## LANCL1 – Glutathione S-transferase LANCL1, Sus scrofa

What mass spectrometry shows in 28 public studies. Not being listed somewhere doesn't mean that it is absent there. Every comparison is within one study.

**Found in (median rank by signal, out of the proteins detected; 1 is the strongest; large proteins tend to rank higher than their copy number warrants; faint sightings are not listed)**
pituitary gland  rank 300 of 6400 (1 study)
cerebral cortex  rank 270 of 4600 (1 study)
caudate nucleus  rank 330 of 5100 (1 study)
artery  rank 250 of 2100 (1 study)
fermented sausage (Sus scrofa with Lactococcus lactis)  rank 390 of 1900 (1 study)
lung  rank 530 of 2800 (2 studies, 350 to 720)
skeletal muscle  rank 620 of 3000 (1 study)
longissimus dorsi muscle  rank 1000 of 5100 (1 study)
heart left ventricle  rank 840 of 3500 (1 study)
vocal fold  rank 570 of 1600 (1 study)
pancreas  rank 1200 of 6500 (2 studies, 820 to 1500)
pancreatic ductal organoids  rank 1400 of 8300 (1 study)
lung  rank 1000 of 4200 (2 studies, 940 to 1100)
liver  rank 1300 of 5600 (1 study)
heart  rank 840 of 2400 (1 study)
oocytes  rank 720 of 1700 (1 study)
sperm  rank 720 of 1700 (1 study)
lung lower lobe  rank 1000 of 3200 (1 study)
lung upper lobe  rank 980 of 2900 (1 study)
left atrium  rank 1300 of 5200 (1 study)
small intestine submucosa  rank 690 of 1300 (1 study)
peripheral blood mononuclear cells  rank 1100 of 2800 (1 study)
right atrium  rank 1400 of 5200 (1 study)
glomerulus  rank 780 of 1400 (1 study)
stomach pylorus  rank 1200 of 3000 (1 study)
right ventricle  rank 1500 of 5000 (1 study)
kidney  rank 1300 of 3300 (1 study)
sperm  rank 950 of 1800 (1 study)
left ventricle  rank 1600 of 5000 (1 study)
ileum  rank 1400 of 3300 (1 study)
airway leukocytes  rank 1300 of 2400 (1 study)
breast  rank 1400 of 2200 (1 study)
endometrium  rank 3300 of 5100 (1 study)
anterior pituitary cells  rank 4200 of 6400 (1 study)

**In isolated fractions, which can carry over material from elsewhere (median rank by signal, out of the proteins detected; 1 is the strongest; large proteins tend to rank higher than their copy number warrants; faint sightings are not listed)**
artery, decellularized extracellular matrix  rank 260 of 2400 (1 study)

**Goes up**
6 months vs 0 months old, large-body Lijiang pigs [longissimus dorsi muscle of large-body Lijiang pigs]: 2.1× (n=3)
6 months vs 0 months old, small-body Lijiang pigs [longissimus dorsi muscle of small-body Lijiang pigs]: 3× (n=3)

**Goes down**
Duchenne muscular dystrophy model (DMD exon 52 deletion) vs wild type [skeletal muscle (tibialis cranialis) of 3.5-month-old pigs]: 1.7× (n=3)